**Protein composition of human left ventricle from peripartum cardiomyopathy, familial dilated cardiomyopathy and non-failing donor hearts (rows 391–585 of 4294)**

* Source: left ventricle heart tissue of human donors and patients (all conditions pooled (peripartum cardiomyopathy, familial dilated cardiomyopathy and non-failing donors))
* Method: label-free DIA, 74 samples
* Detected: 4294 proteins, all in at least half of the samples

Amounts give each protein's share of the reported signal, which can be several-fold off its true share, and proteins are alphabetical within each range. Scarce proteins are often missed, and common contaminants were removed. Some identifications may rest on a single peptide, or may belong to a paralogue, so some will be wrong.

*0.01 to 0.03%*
A1BG; ABLIM1; ACADS; ACOT13; ACOT9; ACSS1; ADH1B/ADH1C; ADH5; AFG3L2; AK2; AKR1B1; ALDH1A2/ALDH1A1/ALDH2/…; ALDH4A1; ALDH7A1; ALDH9A1; AMBP; ANKRD2; APCS; APOBEC2; APOH; APOO; ARF4/ARF5; ATP5F1EP2; AZGP1; BAG3; BANF1; BCAM; BCL2L13; BLVRB; CAPZA2.
CAST; CBR1; CCT8; CD36; CFH; CLIC1; CLU; CMBL; CMYA5; COQ8A; COX7B; CP; CPB1; CPT1B; CRAT; CRYZ; CSTB; CUTA; CYB5R1; DAG1; DBT; DEFA1/DEFA3; DGLUCY; DPYSL2; DSG2; DSTN; DUSP3; DYNLL2; ECI2; EEF1B2.
EEF1D; EEF2/EFTUD2; EHD1/EHD3/EHD2; EHD2; EHD4/EHD3/EHD2; EIF1B/EIF1; ESD; FABP4; FBN1; FKBP1A; FKBP2; FN3K; FTL; GC; GCSH; GET3; GLO1; GNB2; GPD1L; GPX3; GRHPR; GSTK1; GSTM2; GSTM3/GSTM2/GSTM5; H1-0; HAGH; HEBP2; HINT2; HMGB1/HMGB2; HNRNPA1.
HNRNPD; HNRNPDL/HNRNPD; HNRNPK; HNRNPM; HSD17B10; HSP90B1; HSPA4; HSPG2; HYI; IDH3B; IGHG4; IGKV3-7/IGKV3D-7/IGKV3-15; IGKV3D-20/IGKV3-20; IGKV4-1; IMPA1; ISOC1; JUP; KATNAL2; LAMB2; LAMC1; LGALS3BP; LRG1; LRP8; MACROH2A1/MACROH2A2; MAOA; MFAP5; MIPEP; MLIP; MT-ND2; MT-ND3.
MYH6; MYH8/MYH2; MYL6B/MYL6; MYOM3; NAXE; NDRG2; NDUFA11; NDUFA6; NDUFA7; NDUFAF3; NDUFB11; NDUFB3; NDUFC2; NEDD8; NFU1; NID1; NID2; NME1/NME2; NUTF2; OPA1; PCBD1; PCBP1; PHPT1; PLIN4; PPL; PPP1R12B; PPP2CB/PPP2CA; PRKACA/PRKACB; PRKAR1A; PSMB2.
QDPR; RAB1A/RAB1B; RAN; RNF17; RPL12; RSU1; S100A10; S100A13; S100A8; SAMM50; SDHC; SERPING1; SGCA; SLC25A11; SLC25A12; SLC25A20; SMPX; SMYD1; SORBS1; SPTAN1; SPTBN1; ST13; STIP1; SYNM; SYNPO; SYNPO2; TFAM; TIMM8A; TMEM109; TMSB10.
TPM4; TST; TTLL5; TUBA8; TUBB6; TXN; UBA1; UBE2V1; UQCR11; VAPA; VAPB/VAPA; WARS1; WDR1; YWHAB/YWHAG; YWHAG.